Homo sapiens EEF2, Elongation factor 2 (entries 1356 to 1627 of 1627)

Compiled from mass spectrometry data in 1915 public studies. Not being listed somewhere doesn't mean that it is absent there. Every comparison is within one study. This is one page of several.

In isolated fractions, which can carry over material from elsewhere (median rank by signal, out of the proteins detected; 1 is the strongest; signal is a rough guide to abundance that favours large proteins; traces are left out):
• salivary pellicle, pellicle: rank 130 of 450 (1 study)
• cerebral cortex, insoluble fraction: rank 210 of 1200 (1 study)
• retina, RIPA buffer extract: rank 420 of 4600 (1 study)
• frontal cortex, sarkosyl-insoluble fraction: rank 240 of 1400 (2 studies, 66 to 410)
• liver, S9 fraction: rank 180 of 850 (1 study)
• glomerulus, extracellular matrix-enriched fraction: rank 210 of 1100 (1 study)
• rhabdomyosarcoma cells, membranes: rank 420 of 4500 (1 study)
• salivary pellicle, 3-min pellicle: rank 140 of 470 (1 study)
• middle frontal gyrus, membranes: rank 260 of 1700 (1 study)
• lung fibroblasts, extracellular matrix: rank 190 of 850 (1 study)
• lung adenocarcinoma cell lines, membranes: rank 300 of 2200 (1 study)
• CD138+ myeloma plasma cells, cell surface: rank 150 of 510 (1 study)
• SH-SY5Y cells, extracellular neuromelanin-like granules: rank 280 of 1900 (1 study)
• UM-UC-3 cells, extracellular matrix: rank 170 of 650 (1 study)
• hippocampus, RIPA buffer extract: rank 420 of 4200 (1 study)
• WI-26 fibroblasts, culture medium: rank 300 of 2000 (1 study)
• Huh7 cells, polysomes: rank 220 of 1100 (1 study)
• amniotic fluid, extracellular vesicles: rank 400 of 3400 (3 studies, 180 to 400)
• pancreatic stellate cells, cell surface: rank 290 of 1800 (1 study)
• carotid atherosclerotic plaque, extracellular vesicles: rank 230 of 1100 (1 study)
• omentum, extracellular matrix: rank 190 of 730 (1 study)
• K562 cells, mitochondria: rank 410 of 3100 (1 study)
• bronchoalveolar lavage fluid, depleted of abundant proteins: rank 300 of 1700 (1 study)
• hippocampus, lysis buffer extract: rank 490 of 4300 (1 study)
• ARPE-19 cells, early endosomes: rank 380 of 2600 (1 study)
• frontal cortex, extracellular matrix: rank 220 of 900 (1 study)
• aorta, whole extract: rank 260 of 1200 (1 study)
• brain, total lysate: rank 250 of 1100 (1 study)
• HEK293 cells, Sarkosyl-soluble fraction: rank 440 of 3300 (1 study)
• primary hepatocytes, culture medium: rank 230 of 870 (1 study)
• MRC-5 cells, membranes: rank 340 of 1800 (2 studies, 190 to 490)
• ascites, extracellular vesicles: rank 320 of 1600 (2 studies, 310 to 330)
• blood, depleted of abundant proteins: rank 270 of 1100 (1 study)
• U2OS cells, mitochondria: rank 380 of 2100 (1 study)
• aortic valve, extracellular vesicles: rank 250 of 900 (1 study)
• substantia nigra pars compacta, neuromelanin granules: rank 280 of 1200 (1 study)
• SH-SY5Y cells, cell surface: rank 400 of 2300 (1 study)
• glomerulus, cellular fraction: rank 400 of 2300 (1 study)
• K562 cells, mitochondria insoluble fraction: rank 440 of 2700 (1 study)
• urine, extracellular vesicles: rank 350 of 1700 (3 studies, 290 to 760)
• kidney tubulointerstitium, extracellular matrix-enriched fraction: rank 340 of 1500 (1 study)
• aorta, anion exchange early peak: rank 300 of 1200 (1 study)
• skeletal muscle, mitochondria-enriched fraction: rank 310 of 1100 (1 study)
• coronary artery endothelial cells, nucleus: rank 320 of 1200 (1 study)
• HEK293T cells, gel filtration complex fractions: rank 400 of 1500 (1 study)
• HEK293 cells, chromatin: rank 690 of 4500 (1 study)
• myoblasts, membranes: rank 630 of 3000 (1 study)
• substantia nigra, neuromelanin granules: rank 490 of 1800 (1 study)
• foreskin fibroblasts, nucleus: rank 790 of 4500 (1 study)
• SHEP21N cells, membranes: rank 680 of 3200 (1 study)
• U2OS cells, microtubule-enriched residue: rank 640 of 2800 (1 study)
• ARPE-19 cells, late endosomes: rank 690 of 2400 (1 study)
• HAP1 cells, nucleus: rank 710 of 2400 (1 study)
• brain white matter, myelin: rank 1200 of 4600 (1 study)

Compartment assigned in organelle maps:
• cytoplasm: MRC-5 cells, fibroblasts
• cytosol: HFFF2 cells, HEK293 cells, SGBS preadipocytes, iNeurons, iPSC-CMs

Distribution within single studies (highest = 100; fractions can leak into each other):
• induced pluripotent stem cells 100, neural progenitor cells 54, cortical neurons 36
• Caki-2 cells 100, A-498 cells 66, ECRF24 cells 51, ACHN cells 46, down to Caki-1 cells 44
• SUP-B15 cells cell surface 100, REH cells cell surface 77, TOM-1 cells cell surface 76, EBV B lymphoblastoid cells cell surface 71, down to KOPN-8 cells cell surface 41
• epidermis 100, stratum corneum 98, subcutis 68, dermis 49
• SD-1 cells 100, OCI-AML5 cells 97, KG-1a cells 89, U-937 cells 88, down to NB4 cells 36
• MDA-MB-453 cells extracellular vesicles 100, MDA-MB-231 cells extracellular vesicles 55, MCF7 cells extracellular vesicles 40, ZR-75 cells extracellular vesicles 28
• COR-L24 cells 100, TT cells 71, SU.86.86 cells 46, KYSE-270 cells 45
• PNT2 cells membranes 100, SK-BR-3 cells membranes 73, Caco-2 cells membranes 33
• fractions of trophectoderm stem cells: extracellular vesicles 100, whole 94, nanovesicles 18
• Hep3B cells 100, Huh7 cells 94, HuH-1 cells 81, PLC/PRF/5 cells 72, down to SNU-182 cells 39
• NCI-H1975 cells 100, SK-MEL-147 cells 74, LPS141 cells 65, Jurkat cells 59, down to BLM cells 42
• MIA PaCa-2 cells 100, SW1990 cells 89, Panc 10.05 cells 79, PANC-1 cells 68, down to HPAC cells 54
• Hep3B cells 100, Huh7 cells 95, HuH-1 cells 81, PLC/PRF/5 cells 72, down to SNU-182 cells 39
• ES-2 cells 100, SK-OV-3 cells 80, IGROV1 cells 77, KURAMOCHI cells 75, down to CaOV3 cells 48
• reticulocytes 100, bone marrow reticulocytes 73, red blood cells 1
• fractions of neural stem cells: whole 100, cytosol 96, nucleus 35
• fractions of DiFi cells: extracellular vesicles 100, non-vesicular fraction 57, heavy extracellular vesicles 20
• fractions of HEK293T cells: whole 100, microsomes 71, REEP5-positive ER membrane vesicles 30
• fractions of HEK293T cells: whole 100, microsomes 71, SEC61b-positive ER membrane vesicles 41

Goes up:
• PeS-9 (4 µM, 48 h) vs DMSO vehicle — human 22Rv1 prostate cancer cells — 1.6× (n=3)
• CR-1-31-B (10 nM, 36 h) vs DMSO — human A375 melanoma cells — 1.8× (n=4)
• CR-1-31-B (10 nM, 36 h) vs DMSO — BRAF-inhibitor-resistant human A375R melanoma cells selected with PLX4032 — 1.7× (n=4)
• actinomycin D + nutlin-3a vs untreated — human A549 lung carcinoma cells (lysate) — 1.5× (n=3)
• EBV infection (2 days) vs uninfected — primary B cells isolated from human peripheral blood and cultured — 1.7× (n=3)
• EBV infection (4 days) vs uninfected — primary B cells isolated from human peripheral blood and cultured — 1.8× (n=3)
• EBV infection (7 days) vs uninfected — primary B cells isolated from human peripheral blood and cultured — 1.6× (n=3)
• EBV infection (14 days) vs uninfected — primary B cells isolated from human peripheral blood and cultured — 1.5× (n=3)
• EBV infection (28 days) vs uninfected — primary B cells isolated from human peripheral blood and cultured — 1.5× (n=3)
• 7 days storage vs immediate processing, citrate tube — large extracellular vesicles isolated from blood plasma of healthy adults — 7.7× (n=3)
• triple-negative breast tumor vs matched adjacent non-tumor tissue — surgically resected breast tissue from patients with triple-negative breast cancer — 2× (n=9)
• SARS-CoV-2 infection (24 h) vs mock — human Calu-3 cells — 2.3× (n=3)
• subarachnoid hemorrhage vs control — cerebrospinal fluid from human patients — 2× (n=4)
• 48 h after BCR stimulation vs before stimulation — primary chronic lymphocytic leukemia B cells from peripheral blood of patients, cultured ex vivo — 1.6× (n=6)
• 96 h after BCR stimulation vs before stimulation — primary chronic lymphocytic leukemia B cells from peripheral blood of patients, cultured ex vivo — 1.8× (n=6)
• colon tumour vs non-tumour mucosa — extracellular vesicles isolated from the interstitium of human colon tissue — 1.5× (n=10)
• P2 + P5 peptides vs untreated — secreted proteins in serum-free culture supernatant of primary human dermal fibroblasts — quantified only in P2+P5 peptides (n=3)
• MG132 vs DMSO in cysteine-free medium — human HEK293T cells — 2.2× (n=4)
• 10 µM tebufenpyrad (24 h) vs DMSO solvent control — culture medium of differentiated human HepaRG cells — 3× (n=3)
• poliovirus (4 h) vs mock — polysomes isolated from human Huh7 cells — 2.3× (n=3)
• ATP6V1E1 knockdown vs non-targeting control — lysosomes isolated by Lyso-IP from human K562 CRISPRi cells (total lysosomal extract) — 1.4× (n=3)
• lung adenocarcinoma vs matched adjacent normal lung — surgically resected lung tissue from lung adenocarcinoma patients — 2.1× (n=22)
• stimulation (anti-CD3/CD28, IL-12, IL-18, 18 h) vs IL-2 only — IL-2 expanded human MAIT cells isolated from blood and cultured — 1.5× (n=4)
• cisplatin-induced drug-resistant cells vs parental — single human PC3 prostate cancer cells — 1.5× (n=72)
• 12 h after enzymatic dissociation vs undissociated monolayer — human induced pluripotent stem cell-derived retinal pigment epithelium monolayers — 1.8× (n=3)
• 48 h after enzymatic dissociation vs undissociated monolayer — human induced pluripotent stem cell-derived retinal pigment epithelium monolayers — 1.8× (n=3)
• psoriatic lesional skin vs healthy skin — skin biopsies of human volunteers and psoriasis patients — 1.9× (n=5)
• 7 days after wounding vs 1 day after wounding — full-thickness skin biopsies from leg wounds of healthy older adults — 1.6× (n=14)
• stage T2-T3 grade 3 vs stage Ta grade 1 tumours — urothelial bladder cancer tissue from patients — 1.6× (n=6)

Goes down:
• 6 Gy irradiation (48 h) vs untreated, in PBRM1 knockout cells — human 1BR3-hTERT immortalized fibroblasts — 1.4× (n=2)
• HIV-1 and SARS-CoV-2 co-infection vs mock — primary human brain astrocytes cultured from healthy cortical tissue — 1.4× (n=3)
• complicated lesion vs atheromatous plaque — human carotid artery tissue — 6.9× (n=5)
• TWS119 (7 µmol/L) vs DMSO — chronically stimulated human primary CD8+ T cells expanded in culture — 1.7× (n=3)
• 14 days of differentiation (PBS) vs undifferentiated — human neural stem cells differentiated in culture for 14 days vs human neural stem cells in culture — 1.7× (n=3)
• 30 days of differentiation vs undifferentiated stem cells — human neocortex-derived neuroepithelial stem cell cultures — 2.5× (n=3)
• 60 days of differentiation vs undifferentiated stem cells — human neocortex-derived neuroepithelial stem cell cultures — 2.9× (n=3)
• 90 days of differentiation vs undifferentiated stem cells — human neocortex-derived neuroepithelial stem cell cultures — 2.7× (n=3)
• 120 days of differentiation vs undifferentiated stem cells — human neocortex-derived neuroepithelial stem cell cultures — 2.2× (n=2)
• embryoid body differentiation vs undifferentiated stem cells — embryoid bodies differentiated from human H9 embryonic stem cells vs human H9 embryonic stem cells — 1.3× (n=3)
• embryoid body differentiation vs undifferentiated stem cells — embryoid bodies differentiated from human HS980 embryonic stem cells vs human HS980 embryonic stem cells — 1.4× (n=3)
• MRPS27 knockout vs wild type — human HEK293 cells — 2× (n=4)
• MRPS31 knockout vs wild type — human HEK293 cells — 2× (n=4)
• BI03058451 (1 µM, 24 h) vs DMSO — human HEK293 cells — 1.3× (n=3)
• cycloheximide (100 µg/ml, 24 h) vs DMSO — human HEK293 cells — 1.6× (n=3)
• CC-885 (1 µM, 24 h) vs DMSO — human HEK293 cells — 1.3× (n=3)
• cPDS vs untreated — human HEK293T cells — 1.7× (n=5)
• day 11 vs day 7 of culture — human hematopoietic stem cells cultured ex vivo — 1.6× (n=4)
• day 12 of hepatogenic differentiation vs day 0 undifferentiated — human induced pluripotent stem cells undergoing hepatogenic differentiation — 1.7× (n=4)
• day 12 of HC3X differentiation vs day 0 undifferentiated — human induced pluripotent stem cells undergoing hepatogenic differentiation — 2× (n=4)
• day 20 of HC3X differentiation vs day 0 undifferentiated — human induced pluripotent stem cells undergoing hepatogenic differentiation — 2.3× (n=4)
• narciclasine (24 h) vs DMSO — human HMC3 microglial cells — 1.6× (n=3)
• Torin2 (24 h) vs DMSO — human HMC3 microglial cells — 1.8× (n=3)
• DMAG-17 (3 days) vs untreated — proliferative early-passage human IMR90 lung fibroblasts — 1.7× (n=3)
• induced hepatocytes vs iPSCs, both control — induced hepatocytes differentiated from human iPSCs in culture vs human induced pluripotent stem cells — 2.2× (n=5)
• Ngn2-induced neurons (18 days) vs hiPSCs — human hiPSC-derived Ngn2-induced neurons vs human hiPSCs — 2.5× (n=2)
• differentiation time point 10 vs time point 1 — human iPSC-derived NGN2-induced glutamatergic neurons — 3.1× (n=2)
• day 2 vs day 0 of neuronal differentiation — H9 human embryonic stem cells differentiating into induced neurons by NGN2 induction — 1.5× (n=2)
• day 4 vs day 0 of neuronal differentiation — H9 human embryonic stem cells differentiating into induced neurons by NGN2 induction — 2× (n=2)
• day 6 vs day 0 of neuronal differentiation — H9 human embryonic stem cells differentiating into induced neurons by NGN2 induction — 2× (n=2)
• day 8 vs day 0 of neuronal differentiation — H9 human embryonic stem cells differentiating into induced neurons by NGN2 induction — 2× (n=2); this study has 2 more such comparisons
• 9 days of differentiation vs undifferentiated iPSCs — human iPSC-derived NGN2-induced glial-free excitatory neurons (igNeurons) differentiated from iPSCs — 3× (n=3)
• day 40 neurons vs undifferentiated iPSCs — human iPSC-derived NGN2-induced glial-free excitatory neurons (igNeurons) differentiated from iPSCs — 3.4× (n=3)
• day 7 of neuronal induction vs undifferentiated iPSCs — human iPSC-derived cells carrying doxycycline-inducible NGN2, cultured feeder-free — 2× (n=3)
• day 14 of neuronal induction vs undifferentiated iPSCs — human iPSC-derived cells carrying doxycycline-inducible NGN2, cultured feeder-free — 2.5× (n=3)
• day 60 vs day 5 of maturation, wild type — human iPSC-derived cardiomyocytes — 1.6× (n=3)
• day 60 vs day 5 of maturation, cTnC D65A mutant — human iPSC-derived cardiomyocytes — 1.8× (n=3)
• day 3 of neuronal differentiation vs undifferentiated iPSCs — human KOLF2.1J iPSCs differentiated into neurons in culture — 1.7× (n=5)
• day 7 of neuronal differentiation vs undifferentiated iPSCs — human KOLF2.1J iPSCs differentiated into neurons in culture — 2.8× (n=5)
• day 10 of neuronal differentiation vs undifferentiated iPSCs — human KOLF2.1J iPSCs differentiated into neurons in culture — 2.7× (n=5)
• day 14 of neuronal differentiation vs undifferentiated iPSCs — human KOLF2.1J iPSCs differentiated into neurons in culture — 2.8× (n=5); this study has 2 more such comparisons
• day 5 vs day 0 of doxycycline-induced NGN3 differentiation — human NGN3-inducible iPSC-derived neurons (NGN3m line) differentiated in culture — 2.1× (n=3)
• day 5 vs day 3 of doxycycline-induced NGN3 differentiation — human NGN3-inducible iPSC-derived neurons (NGN3m line) differentiated in culture — 1.7× (n=3)
• day 7 of differentiation vs day 0 iPSCs — human Ff-I01 iPSCs differentiated into hepatocyte-like cells in 2D culture — 2.4× (n=3)
• day 9 of differentiation vs day 0 iPSCs — human Ff-I01 iPSCs differentiated into hepatocyte-like cells in 2D culture — 2.1× (n=3)
• day 11 of differentiation vs day 0 iPSCs — human Ff-I01 iPSCs differentiated into hepatocyte-like cells in 2D culture — 2.9× (n=3)
• day 13 of differentiation vs day 0 iPSCs — human Ff-I01 iPSCs differentiated into hepatocyte-like cells in 2D culture — 2.9× (n=3); this study has 2 more such comparisons
• apical-out suspension culture vs Matrigel culture, both in differentiation medium for 6 days — human jejunal enteroids derived from adult stem cells — 1.7× (n=4)
• PMA vs untreated, in SNORD127-inactivated cells — human K562 cells with SNORD127 gene inactivated — 1.6× (n=3)
• differentiation day 1 (24 h) vs proliferating myoblasts (day -1) — immortalized human KM155C25 skeletal muscle satellite cells — 1.4× (n=3)
• differentiation day 2 (48 h) vs proliferating myoblasts (day -1) — immortalized human KM155C25 skeletal muscle satellite cells — 1.4× (n=3)
• differentiation day 3 (72 h) vs proliferating myoblasts (day -1) — immortalized human KM155C25 skeletal muscle satellite cells — 1.3× (n=3)
• differentiation day 4 (96 h) vs proliferating myoblasts (day -1) — immortalized human KM155C25 skeletal muscle satellite cells — 1.4× (n=3)
• compound T (48 h) vs DMSO — human LNCaP cells — 1.6× (n=3)
• day 15 of differentiation vs day 0, wild type — human LUHMES cells differentiated towards neurons in culture — 2.3× (n=3)
• doxycycline-induced EWSR1-FLI1 knockdown vs untreated — human MHH-ES-1 Ewing sarcoma cells with doxycycline-inducible EWSR1-FLI1 shRNA — 1.7× (n=3)
• differentiation time point 10 vs time point 1 — human iPSC-derived patterned motor neurons — 2.4× (n=2)
• ALKAL2 with lorlatinib vs ALKAL2 alone, 24 h — human NB1 neuroblastoma cells — 1.4× (n=2)
• neural progenitor cells vs pluripotent stem cells — neural progenitor cells differentiated from human induced pluripotent stem cells vs human induced pluripotent stem cells — 1.8× (n=6)
• day 21 neural stem cells vs day 0 iPSCs — 3D neural stem cell spheroids derived from human SBAD2 iPSCs by neural induction vs human SBAD2 induced pluripotent stem cells — 1.7× (n=5)
• acinar cell carcinoma vs normal — formalin-fixed paraffin-embedded pancreas tissue from people — 1.7× (n=9)
• pancreatoblastoma vs normal — formalin-fixed paraffin-embedded pancreas tissue from people — 2.3× (n=9)
• pancreatic ductal adenocarcinoma vs normal — formalin-fixed paraffin-embedded pancreas tissue from people — 2.3× (n=9)
• 5 uM brequinar (24 h) vs DMSO — human PaTu-8902 pancreatic cancer cells — 1.7× (n=3)
• 500 nM brequinar (7 days) vs DMSO — human PaTu-8902 pancreatic cancer cells — 2.3× (n=3)
• 5 uM brequinar (7 days) vs DMSO — human PaTu-8902 pancreatic cancer cells — 2.3× (n=3)
• 500 nM brequinar (24 h) vs DMSO — human PaTu-8988T pancreatic cancer cells — 1.3× (n=3)
• 5 uM brequinar (24 h) vs DMSO — human PaTu-8988T pancreatic cancer cells — 1.4× (n=3)
• erythrocytes vs circulating reticulocytes — human erythrocytes isolated from peripheral blood vs human circulating reticulocytes isolated from peripheral blood — 1200× (n=4)
• day 3 vs day 0 of neuronal induction, 2D culture — human ReNcell neural stem cells differentiated into neurons — 1.6× (n=2)
• day 8 vs day 0 of neuronal induction, 2D culture — human ReNcell neural stem cells differentiated into neurons — 1.8× (n=2)
• day 18 vs day 0 of neuronal induction, 2D culture — human ReNcell neural stem cells differentiated into neurons — 1.7× (n=2)
• day 8 vs day 0 of neuronal induction, 3D culture — human ReNcell neural stem cells differentiated into neurons — 1.4× (n=2)
• day 18 vs day 0 of neuronal induction, 3D culture — human ReNcell neural stem cells differentiated into neurons — 1.5× (n=2)
• differentiated vs undifferentiated, wild type — human SH-SY5Y neuroblastoma cells — 2× (n=3)
• retinoic acid in 10% FBS for 6 days vs undifferentiated — human SH-SY5Y neuroblastoma cells — 1.8× (n=3)
• retinoic acid then retinoic acid plus TPA in 10% FBS for 6 days vs undifferentiated — human SH-SY5Y neuroblastoma cells — 1.7× (n=3)
• retinoic acid in 3% FBS for 6 days vs undifferentiated — human SH-SY5Y neuroblastoma cells — 1.7× (n=3)
• retinoic acid then retinoic acid plus TPA in 3% FBS for 6 days vs undifferentiated — human SH-SY5Y neuroblastoma cells — 1.5× (n=3)
• leiomyosarcoma vs undifferentiated pleomorphic sarcoma — formalin-fixed paraffin-embedded soft tissue sarcoma tumours from patients — 2.2× (n=10)
• FB23-2 (8 µM, 24 h) vs DMSO — patient-derived SU-DIPGXIII diffuse midline glioma cells — 1.7× (n=3)
• oxaliplatin vs untreated, both with scramble siRNA — human SW620 colorectal cancer cells — 1.8× (n=3)
• oxaliplatin vs untreated, both with OGT knockdown — human SW620 colorectal cancer cells — 1.8× (n=3)
• Sjögren's syndrome dry eye vs healthy subjects — tear fluid collected on Schirmer strips from human adults — 5.4× (n=6)
• TNF plus cycloheximide (24 h) vs before treatment — culture supernatant of human THP-1 cells — 2.1× (n=4)
• DON vs untreated — human U937 promonocytic cells — 1.5× (n=3)
• DON plus prostratin vs untreated — human U937 promonocytic cells — 1.4× (n=3)
• TA shRNA knockdown vs wild type (10 days) — human WaGa Merkel cell carcinoma cells — 1.6× (n=3)

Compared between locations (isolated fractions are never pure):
• embryonal carcinoma cells vs foreskin fibroblasts — Homo sapiens — 1.9× higher (n=3)
• EV-rich SEC fraction vs bulk protein SEC fraction — Homo sapiens ascites — 9.2× higher (n=12)
• P1 subpopulation vs unfractionated bulk sEVs — Homo sapiens cardiac progenitor cells extracellular vesicles — 1.5× lower (n=4)
• P2 subpopulation vs unfractionated bulk sEVs — Homo sapiens cardiac progenitor cells extracellular vesicles — 1.6× lower (n=4)
• nucleus vs cytosol, resting cells — Homo sapiens CD4+ T cells — 4.1× lower (n=3)
• membrane/organelle fraction vs cytosol, resting cells — Homo sapiens CD4+ T cells — 3.5× lower (n=3)
• artery vs adjacent parenchyma, non-demented control — Homo sapiens — 1.6× higher (n=4)
• nucleus vs cytoplasm in mock-infected cells — Homo sapiens cultured cells — 3.3× lower (n=4)
• fibroblasts vs embryonic stem cells — Homo sapiens — 1.8× lower (n=3)
• nuclear vs cytoplasmic fraction, mock-infected — Homo sapiens foreskin fibroblasts — 12× lower (n=3)
• HBMEC/ciB vs hCMEC/D3 plasma membrane — Homo sapiens plasma membrane — 1.5× higher (n=3)
• nuclear fraction vs cytoplasmic fraction — Homo sapiens HEK293F cells — 8.4× lower (n=4)
• microsomes vs cell lysate — human HEK293T cells expressing cleavable epitope-tagged REEP5 — 1.4× lower (n=3)
• microsomes vs cell lysate — human HEK293T cells expressing cleavable epitope-tagged SEC61b — 1.4× lower (n=3)
• KURAMOCHI vs CAOV3 cells — Homo sapiens — 1.6× higher (n=6)
• liver sinusoidal endothelial cells vs hepatocytes — Homo sapiens — 1.9× higher (n=3)
• low-density vs normal-density neutrophils, both from G-CSF-treated donors — Homo sapiens — 1.7× higher (n=6)
• MDA-MB-453 exosomes vs MCF7 exosomes — Homo sapiens extracellular vesicles — 2.4× higher (n=4)
• extracellular vesicle fraction vs soluble factor fraction — serum-free conditioned medium of human MRC5 lung fibroblasts — 2.5× lower (n=5)
• nucleus vs whole cell input — human neural stem cells — 2.6× lower (n=4)
• nucleus vs cytosol — human neural stem cells — 2.8× lower (n=4)
• islets vs exocrine tissue, non-pregnant — Homo sapiens — 2.1× lower (n=6)
• PC3 vs 22RV1 cells, both vehicle controls in full medium — Homo sapiens — 1.9× higher (n=2)
• RKO cells vs iPSCs — Homo sapiens — 1.4× higher (n=3)
• SCC-25 cells vs HSC-6 cells — Homo sapiens — 2.6× lower (n=3)
• spinal cord vs cerebral cortex — formalin-fixed paraffin-embedded mid-gestation human fetal brain tissue (14-16 gestational weeks) — 1.5× lower (n=6)
• small extracellular vesicles vs cell lysate — human SW480 colorectal cancer cells — 1.7× lower (n=3)
• small extracellular vesicles vs cell lysate — human SW620 colorectal cancer cells — 1.7× lower (n=3)
• fibroblast-like synoviocytes vs mesenchymal stromal cells — Homo sapiens — 1.7× lower (n=5)

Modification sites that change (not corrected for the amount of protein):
• K275 GlyGly(K) remnant of ubiquitin and ISG15 conjugation (P13639): ISG15 knockdown vs control — lipid droplets isolated from oleic acid-treated, Mycobacterium tuberculosis-infected human THP-1 macrophages — quantified only in Control (n=3)
• K283 acetylation (P13639): HDAC3 knockout with catalytically inactive HDAC3 vs wild type — human HAP1 cells — 1.4× lower (n=3)
• K42 acetylation (P13639): HDAC3 knockout with catalytically inactive HDAC3 vs wild type — human HAP1 cells — 1.4× lower (n=3)
• K426 ubiquitylation (GlyGly on lysine) (P13639): atrial fibrillation vs sinus rhythm — left atrial appendage tissue of patients undergoing cardiac valve surgery — 1.7× higher (n=3)
• K572 ubiquitination (GlyGly-Lys) (P13639): SARS-CoV-2 infection (24 h) vs mock — human A549-ACE2 cells — 2.4× higher (n=4)
• K598 acetylation (P13639): HDAC3 knockout with catalytically inactive HDAC3 vs wild type — human HAP1 cells — 1.3× lower (n=3)
• S279 phosphorylation (P13639): MRTX1257 (72 h) vs DMSO — human NCI-H358 lung cancer cells — 2.1× lower (n=4)
• S279 phosphorylation (P13639): vvDD-IL2 vaccinia virus infection vs mock — human PANC-1 pancreatic carcinoma cells — 1.4× lower (n=4)
• S279 phosphorylation (P13639): USP7 inhibitor (4 h) vs untreated — human retinal pigment epithelial cells — 1.9× higher (n=2)
• S279 phosphorylation (P13639): DYRK1A(WT)-SFB overexpression vs parental — human RPE-1 retinal pigment epithelial cells — 2× lower (n=4)
• S279 phosphorylation (P13639): kinase-dead DYRK1A(K188R)-SFB vs wild-type DYRK1A-SFB overexpression — human RPE-1 retinal pigment epithelial cells — 2.2× higher (n=4)
• S279 phosphorylation (P13639): 4 days vs 0 min of differentiation — human pluripotent stem cells differentiating into cerebral organoids — 1.5× lower (n=4)
• S279 phosphorylation (P13639): 8 days vs 0 min of differentiation — human pluripotent stem cells differentiating into cerebral organoids — 1.9× lower (n=4)
• S502 phosphorylation (P13639): 10% serum (10 min) vs untreated — human HaCaT cells — 21× lower (n=4)
• S502 phosphorylation (P13639): tamoxifen-resistant (TAMR) vs parental, both serum-starved and unstimulated — human MCF7 breast cancer cells — 3.7× higher (n=3)
• S502 phosphorylation (P13639): USP7 inhibitor (2 h) vs untreated — human retinal pigment epithelial cells — 2.3× higher (n=3)
• S502 phosphorylation (P13639): USP7 inhibitor (4 h) vs untreated — human retinal pigment epithelial cells — 3.1× higher (n=2)
• S502 phosphorylation (P13639): okadaic acid vs untreated — human retinal pigment epithelial cells — 4.4× higher (n=3)
• T435 phosphorylation (P13639): PIM3 overexpression vs control — human liver cancer cells — 1.5× higher (n=3)
• T435 phosphorylation (P13639): vvDD-IL2 vaccinia virus infection vs mock — human PANC-1 pancreatic carcinoma cells — 2× lower (n=4)
• T435 phosphorylation (P13639): differentiated adipocytes (solvent) vs preadipocytes — differentiated human SGBS adipocytes at day 12 vs human SGBS preadipocytes — quantified only in preadipocytes (n=4)
• T435 phosphorylation (P13639): 8 days vs 0 min of differentiation — human pluripotent stem cells differentiating into cerebral organoids — 1.5× lower (n=4)
• T54 phosphorylation (P13639): 10% serum (10 min) vs untreated — human HaCaT cells — 2.5× lower (n=4)
• T54 phosphorylation (P13639): vvDD-IL2 vaccinia virus infection vs mock — human PANC-1 pancreatic carcinoma cells — 3.3× lower (n=4)
• T57 phosphorylation (P13639): 10% serum (10 min) vs untreated — human cardiac myocytes (HCM) in culture — 2.8× lower (n=4)
• T57 phosphorylation (P13639): 10% serum (10 min) vs untreated — human DLD-1 cells — 2.1× lower (n=4)
• T57 phosphorylation (P13639): MRTX1257 (24 h) vs DMSO — human NCI-H358 lung cancer cells — 3.7× higher (n=4)
• T57 phosphorylation (P13639): 10% serum (10 min) vs untreated — human HaCaT cells — 1.6× lower (n=4)
• T57 phosphorylation (P13639): cardiac progenitor cell EVs (30 min) vs PBS — human HMEC-1 microvascular endothelial cells — 1.6× lower (n=3)
• T57 phosphorylation (P13639): vvDD-IL2 vaccinia virus infection vs mock — human PANC-1 pancreatic carcinoma cells — 2.1× lower (n=4)
• T57 phosphorylation (P13639): okadaic acid vs untreated — human retinal pigment epithelial cells — 1.7× higher (n=3)
• T57 phosphorylation (P13639): 2 µM rosiglitazone vs solvent control — differentiated human SGBS adipocytes at day 12 — 2.5× lower (n=4)
• T57 phosphorylation (P13639): 8 days vs 0 min of differentiation — human pluripotent stem cells differentiating into cerebral organoids — 3.5× lower (n=4)
• T57 phosphorylation (P13639): soluble Siglec-9 glycopolypeptide vs vehicle, both with LPS for 5 min — CMAS knockout THP-1 macrophages stimulated with LPS — 1.5× lower (n=3)
• T57 phosphorylation (P13639): lipid-tethered Siglec-9 glycopolypeptide vs vehicle, both with LPS for 5 min — CMAS knockout THP-1 macrophages stimulated with LPS — 2.3× lower (n=3)
• T57 and/or T59 phosphorylation (P13639): monkeypox virus infection (12 h) vs mock — human foreskin fibroblast HFF-1 cells — 4.9× higher (n=5)
• T57 and/or T59 phosphorylation (P13639): monkeypox virus infection (24 h) vs mock — human foreskin fibroblast HFF-1 cells — 3.1× higher (n=5)
• T59 phosphorylation (P13639): activation for 15 min vs unstimulated — human Jurkat T cells — 2.4× lower (n=3)
• T59 phosphorylation (P13639): activation for 6 h vs unstimulated — human Jurkat T cells — 34× lower (n=3)
• T59 phosphorylation (P13639): activation for 18 h vs unstimulated — human Jurkat T cells — 4× lower (n=3)
• T59 phosphorylation (P13639): EGF 5 nM (10 min) vs unstimulated in parental cells — human MCF7 breast cancer cells — 31× lower (n=3)
• T59 phosphorylation (P13639): USP7 inhibitor (2 h) vs untreated — human retinal pigment epithelial cells — 1.4× higher (n=3)
• T59 phosphorylation (P13639): USP7 inhibitor (4 h) vs untreated — human retinal pigment epithelial cells — 1.5× higher (n=2)
• T59 phosphorylation (P13639): okadaic acid vs untreated — human retinal pigment epithelial cells — 3.2× higher (n=3)
• T59 phosphorylation (P13639): differentiated adipocytes (solvent) vs preadipocytes — differentiated human SGBS adipocytes at day 12 vs human SGBS preadipocytes — 15× lower (n=4)
• T59 phosphorylation (P13639): 8 days vs 0 min of differentiation — human pluripotent stem cells differentiating into cerebral organoids — 3.5× lower (n=4)
• Y373 phosphorylation (P13639): 30 min anti-IgM stimulation vs unstimulated, both with DMSO solvent — human BL-2 Burkitt lymphoma cells — 1.6× higher (n=2)
• Y443 phosphorylation (P13639): 30 min anti-IgM stimulation vs unstimulated, both with DMSO solvent — human BL-2 Burkitt lymphoma cells — 1.4× higher (n=2)
• Y760 tyrosine phosphorylation (P13639): 3-IB-PP1 (15 min) vs DMSO — human TMD8 B-cell lymphoma cells expressing analog-sensitive CSK-T266G — 1.7× lower (n=2)
• Y760 tyrosine phosphorylation (P13639): 3-IB-PP1 (120 min) vs DMSO — human TMD8 B-cell lymphoma cells expressing analog-sensitive CSK-T266G — 2.2× lower (n=2)
• Y760 tyrosine phosphorylation (P13639): CSK inhibitor (15 min) vs DMSO — human TMD8 B-cell lymphoma cells — 1.6× lower (n=3)